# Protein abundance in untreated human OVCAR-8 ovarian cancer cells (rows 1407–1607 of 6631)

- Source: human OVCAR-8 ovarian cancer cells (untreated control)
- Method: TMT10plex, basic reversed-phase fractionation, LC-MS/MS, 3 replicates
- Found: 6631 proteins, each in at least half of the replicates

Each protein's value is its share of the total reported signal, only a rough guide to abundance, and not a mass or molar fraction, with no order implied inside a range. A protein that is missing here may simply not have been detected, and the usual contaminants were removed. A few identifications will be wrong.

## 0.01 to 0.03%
ACAT1 (Acetyl-CoA acetyltransferase, mitochondrial) [P24752]; AGO2 (Protein argonaute-2) [Q9UKV8]; AKAP13 (A-kinase anchor protein 13) [Q12802]; AMPD2/AMPD3 (AMP deaminase 2) [Q01433]; AP2A2 (AP-2 complex subunit alpha-2) [O94973]; AP3M1 (AP-3 complex subunit mu-1) [Q9Y2T2]; APMAP (Adipocyte plasma membrane-associated protein) [Q9HDC9]; APRT (Adenine phosphoribosyltransferase) [P07741]; ARHGAP17 (Rho GTPase-activating protein 17) [Q68EM7].
ARHGAP29 (Rho GTPase-activating protein 29) [Q52LW3]; ARHGEF7 (Rho guanine nucleotide exchange factor 7) [Q14155]; ARL8B (ADP-ribosylation factor-like protein 8B) [Q9NVJ2]; ARPC5 (Actin-related protein 2/3 complex subunit 5) [O15511]; ATP6V1A (V-type proton ATPase catalytic subunit A) [P38606]; BAZ2A (Bromodomain adjacent to zinc finger domain protein 2A) [Q9UIF9]; BICD2 (Protein bicaudal D homolog 2) [Q8TD16]; BIN1 (Myc box-dependent-interacting protein 1) [O00499]; BOLA2 (BolA-like protein 2) [Q9H3K6].
BOP1 (Ribosome biogenesis protein BOP1) [Q14137]; BUB1 (Mitotic checkpoint serine/threonine-protein kinase BUB1) [O43683]; CASP5/CASP4 (Caspase-5) [P51878]; CAVIN1 (Caveolae-associated protein 1) [Q6NZI2]; CAVIN2 (Caveolae-associated protein 2) [O95810]; CD9 (CD9 antigen) [P21926]; CDK7/DCLK3 (Cyclin-dependent kinase 7) [P50613]; CELF1 (CUGBP Elav-like family member 1) [Q92879]; CFAP298 (Cilia- and flagella-associated protein 298) [P57076].
CHAF1A (Chromatin assembly factor 1 subunit A) [Q13111]; CKAP2L (Cytoskeleton-associated protein 2-like) [Q8IYA6]; CLTB (Clathrin light chain B) [P09497]; COIL (Coilin) [P38432]; COPS2 (COP9 signalosome complex subunit 2) [P61201]; CORO7 (Coronin-7) [P57737]; CSTF3 (Cleavage stimulation factor subunit 3) [Q12996]; CTAGE4/CTAGE6/CTAGE9/… (cTAGE family member 4) [Q8IX94]; CTR9 (RNA polymerase-associated protein CTR9 homolog) [Q6PD62].
CUX1/CUX2 (Homeobox protein cut-like 1) [P39880]; CYC1 (Cytochrome c1, heme protein, mitochondrial) [P08574]; DAZAP1 (DAZ-associated protein 1) [Q96EP5]; DCAF1 (DDB1- and CUL4-associated factor 1) [Q9Y4B6]; DDOST (Dolichyl-diphosphooligosaccharide--protein glycosyltransferase 48 kDa subunit) [P39656]; DHX36 (ATP-dependent DNA/RNA helicase DHX36) [Q9H2U1]; DOCK5 (Dedicator of cytokinesis protein 5) [Q9H7D0]; DPYSL2 (Dihydropyrimidinase-related protein 2) [Q16555]; EBNA1BP2 (Probable rRNA-processing protein EBP2) [Q99848].
EDF1 (Endothelial differentiation-related factor 1) [O60869]; EIF2AK2 (Interferon-induced, double-stranded RNA-activated protein kinase) [P19525]; EIF4H (Eukaryotic translation initiation factor 4H) [Q15056]; EXOC8 (Exocyst complex component 8) [Q8IYI6]; FAM114A2 (Protein FAM114A2) [Q9NRY5]; FKBP10 (Peptidyl-prolyl cis-trans isomerase FKBP10) [Q96AY3]; FOSL1 (Fos-related antigen 1) [P15407]; FRYL (Protein furry homolog-like) [O94915]; GEMIN4 (Gem-associated protein 4) [P57678].
GGH (Gamma-glutamyl hydrolase) [Q92820]; GLS (Glutaminase kidney isoform, mitochondrial) [O94925]; GNL3L (Guanine nucleotide-binding protein-like 3-like protein) [Q9NVN8]; GSTM3 (Glutathione S-transferase Mu 3) [P21266]; GTF2F2 (General transcription factor IIF subunit 2) [P13984]; HAUS6 (HAUS augmin-like complex subunit 6) [Q7Z4H7]; HDGFL2 (Hepatoma-derived growth factor-related protein 2) [Q7Z4V5]; HMGN1 (Non-histone chromosomal protein HMG-14) [P05114]; HSD17B12 (Very-long-chain 3-oxoacyl-CoA reductase) [Q53GQ0].
HTT (Huntingtin) [P42858]; INA/NEFL (Alpha-internexin) [Q16352]; INF2 (Inverted formin-2) [Q27J81]; IPO9 (Importin-9) [Q96P70]; IST1 (IST1 homolog) [P53990]; ISYNA1 (Inositol-3-phosphate synthase 1) [Q9NPH2]; KIF2C (Kinesin-like protein KIF2C) [Q99661]; KIN (DNA/RNA-binding protein KIN17) [O60870]; KNSTRN (Small kinetochore-associated protein) [Q9Y448].
LIMS2/LIMS1 (LIM and senescent cell antigen-like-containing domain protein 2) [Q7Z4I7]; LMAN2 (Vesicular integral-membrane protein VIP36) [Q12907]; LRRC47 (Leucine-rich repeat-containing protein 47) [Q8N1G4]; M6PR (Cation-dependent mannose-6-phosphate receptor) [P20645]; MAP10/TSPYL5 (Microtubule-associated protein 10) [Q9P2G4]; MAPK1 (Mitogen-activated protein kinase 1) [P28482]; MED12 (Mediator of RNA polymerase II transcription subunit 12) [Q93074]; MRPL19 (Large ribosomal subunit protein bL19m) [P49406]; MRTO4 (mRNA turnover protein 4 homolog) [Q9UKD2].
MSI2 (RNA-binding protein Musashi homolog 2) [Q96DH6]; MYCBP2 (E3 ubiquitin-protein ligase MYCBP2) [O75592]; MYEF2 (Myelin expression factor 2) [Q9P2K5]; MYG1 (MYG1 exonuclease) [Q9HB07]; MYO18A (Unconventional myosin-XVIIIa) [Q92614]; MYO6 (Unconventional myosin-VI) [Q9UM54]; NAA11/NAA10 (N-alpha-acetyltransferase 11) [Q9BSU3]; NAA35 (N-alpha-acetyltransferase 35, NatC auxiliary subunit) [Q5VZE5]; NAA50 (N-alpha-acetyltransferase 50) [Q9GZZ1].
NAPG (Gamma-soluble NSF attachment protein) [Q99747]; NCOA5 (Nuclear receptor coactivator 5) [Q9HCD5]; NDUFS2 (NADH dehydrogenase [ubiquinone] iron-sulfur protein 2, mitochondrial) [O75306]; NHERF1 (Na(+)/H(+) exchange regulatory cofactor NHE-RF1) [O14745]; NLE1 (Notchless protein homolog 1) [Q9NVX2]; NOL8 (Nucleolar protein 8) [Q76FK4]; NOP14 (Nucleolar protein 14) [P78316]; NOSIP (Nitric oxide synthase-interacting protein) [Q9Y314]; NQO1 (NAD(P)H dehydrogenase [quinone] 1) [P15559].
OPTN (Optineurin) [Q96CV9]; OS9 (Protein OS-9) [Q13438]; OSBPL3 (Oxysterol-binding protein-related protein 3) [Q9H4L5]; OSBPL8 (Oxysterol-binding protein-related protein 8) [Q9BZF1]; OTUB1 (Ubiquitin thioesterase OTUB1) [Q96FW1]; PACS1 (Phosphofurin acidic cluster sorting protein 1) [Q6VY07]; PARP14 (Protein mono-ADP-ribosyltransferase PARP14) [Q460N5]; PBRM1 (Protein polybromo-1) [Q86U86]; PDPR (Pyruvate dehydrogenase phosphatase regulatory subunit, mitochondrial) [Q8NCN5].
PGAM5 (Serine/threonine-protein phosphatase PGAM5, mitochondrial) [Q96HS1]; PIGB/COPG2 (GPI alpha-1,2-mannosyltransferase 3) [Q92521]; PLK1 (Serine/threonine-protein kinase PLK1) [P53350]; PLS1 (Plastin-1) [Q14651]; POLD1 (DNA polymerase delta catalytic subunit) [P28340]; POLDIP3 (Polymerase delta-interacting protein 3) [Q9BY77]; POLR3A (DNA-directed RNA polymerase III subunit RPC1) [O14802]; POP1 (Ribonucleases P/MRP protein subunit POP1) [Q99575]; PPFIBP1 (Liprin-beta-1) [Q86W92].
PPIL4 (Peptidyl-prolyl cis-trans isomerase-like 4) [Q8WUA2]; PPP1R10 (Serine/threonine-protein phosphatase 1 regulatory subunit 10) [Q96QC0]; PPP3CA (Protein phosphatase 3 catalytic subunit alpha) [Q08209]; PRC1 (Protein regulator of cytokinesis 1) [O43663]; PRKAR2A (cAMP-dependent protein kinase type II-alpha regulatory subunit) [P13861]; PRP4K (Serine/threonine-protein kinase PRP4 homolog) [Q13523]; PRPS1 (Ribose-phosphate pyrophosphokinase 1) [P60891]; PSAT1 (Phosphoserine aminotransferase) [Q9Y617]; PSMA2 (Proteasome subunit alpha type-2) [P25787].
PSMB6 (Proteasome subunit beta type-6) [P28072]; PSMD14 (26S proteasome non-ATPase regulatory subunit 14) [O00487]; PSMD8 (26S proteasome non-ATPase regulatory subunit 8) [P48556]; PTGES2 (Prostaglandin E synthase 2) [Q9H7Z7]; PTK7 (Inactive tyrosine-protein kinase 7) [Q13308]; PUM3 (Pumilio homolog 3) [Q15397]; QSOX2 (Sulfhydryl oxidase 2) [Q6ZRP7]; RAB35 (Ras-related protein Rab-35) [Q15286]; RBM15 (RNA-binding protein 15) [Q96T37].
RBM19 (Probable RNA-binding protein 19) [Q9Y4C8]; RBM27 (RNA-binding protein 27) [Q9P2N5]; RBM39 (RNA-binding protein 39) [Q14498]; REXO4 (RNA exonuclease 4) [Q9GZR2]; RFC3 (Replication factor C subunit 3) [P40938]; RNF213 (E3 ubiquitin-protein ligase RNF213) [Q63HN8]; RNMT (mRNA cap guanine-N(7) methyltransferase) [O43148]; RO60 (RNA-binding protein RO60) [P10155]; RPS24 (Small ribosomal subunit protein eS24) [P62847].
RPS25 (Small ribosomal subunit protein eS25) [P62851]; RRP1 (Ribosomal RNA processing protein 1 homolog A) [P56182]; RTF2 (Replication termination factor 2) [Q9BY42]; SAFB2 (Scaffold attachment factor B2) [Q14151]; SBDS (Ribosome maturation protein SBDS) [Q9Y3A5]; SCAF4 (SR-related and CTD-associated factor 4) [O95104]; SEC13 (Protein SEC13 homolog) [P55735]; SEC22B (Vesicle-trafficking protein SEC22b) [O75396]; SEC23IP (SEC23-interacting protein) [Q9Y6Y8].
SEC24A (Protein transport protein Sec24A) [O95486]; SEC63 (Translocation protein SEC63 homolog) [Q9UGP8]; SERPINE1 (Plasminogen activator inhibitor 1) [P05121]; SH3GL2/SH3GL1/SH3GL3 (Endophilin-A1) [Q99962]; SKIC2 (Superkiller complex protein 2) [Q15477]; SKIC8 (Superkiller complex protein 8) [Q9GZS3]; SLC1A5 (Neutral amino acid transporter B(0)) [Q15758]; SLC25A13 (Electrogenic aspartate/glutamate antiporter SLC25A13, mitochondrial) [Q9UJS0]; SLTM (SAFB-like transcription modulator) [Q9NWH9].
SMARCD2 (SWI/SNF-related matrix-associated actin-dependent regulator of chromatin subfamily D member 2) [Q92925]; SMARCE1 (SWI/SNF-related matrix-associated actin-dependent regulator of chromatin subfamily E member 1) [Q969G3]; SNAP23 (Synaptosomal-associated protein 23) [O00161]; SNRPA (U1 small nuclear ribonucleoprotein A) [P09012]; SNX5 (Sorting nexin-5) [Q9Y5X3]; SPAG5 (Sperm-associated antigen 5) [Q96R06]; SPATS2L (SPATS2-like protein) [Q9NUQ6]; SRSF2 (Serine/arginine-rich splicing factor 2) [Q01130]; STAM (Signal transducing adapter molecule 1) [Q92783].
STK3 (Serine/threonine-protein kinase 3) [Q13188]; STXBP3 (Syntaxin-binding protein 3) [O00186]; SUCLG2 (Succinate--CoA ligase [GDP-forming] subunit beta, mitochondrial) [Q96I99]; SUN1 (SUN domain-containing protein 1) [O94901]; TCEA1/TCEA2 (Transcription elongation factor A protein 1) [P23193]; TCIRG1 (V-type proton ATPase 116 kDa subunit a 3) [Q13488]; TGOLN2 (Trans-Golgi network integral membrane protein 2) [O43493]; THOP1 (Thimet oligopeptidase) [P52888]; TIMM44 (Mitochondrial import inner membrane translocase subunit TIM44) [O43615].
TMEM214 (Transmembrane protein 214) [Q6NUQ4]; TMEM43 (Transmembrane protein 43) [Q9BTV4]; TMX1 (Thioredoxin-related transmembrane protein 1) [Q9H3N1]; TPD52L2 (Tumor protein D54) [O43399]; TRIOBP (TRIO and F-actin-binding protein) [Q9H2D6]; TRNT1 (CCA tRNA nucleotidyltransferase 1, mitochondrial) [Q96Q11]; TTC4 (Tetratricopeptide repeat protein 4) [O95801]; TTLL12 (Tubulin--tyrosine ligase-like protein 12) [Q14166]; UBE2K (Ubiquitin-conjugating enzyme E2 K) [P61086].
UBE2NL/UBE2N (Putative ubiquitin-conjugating enzyme E2 N-like) [Q5JXB2]; UFL1 (E3 UFM1-protein ligase 1) [O94874]; URB1 (Nucleolar pre-ribosomal-associated protein 1) [O60287]; WASHC5 (WASH complex subunit 5) [Q12768]; WRNIP1 (ATPase WRNIP1) [Q96S55]; XPNPEP1/MANBA (Xaa-Pro aminopeptidase 1) [Q9NQW7]; XPOT (Exportin-T) [O43592]; YTHDF2 (YTH domain-containing family protein 2) [Q9Y5A9]; ZC3H7A (Zinc finger CCCH domain-containing protein 7A) [Q8IWR0].
ZDHHC5 (Palmitoyltransferase ZDHHC5) [Q9C0B5]; ZFYVE16 (Zinc finger FYVE domain-containing protein 16) [Q7Z3T8]; ZMYND8 (MYND-type zinc finger-containing chromatin reader ZMYND8) [Q9ULU4].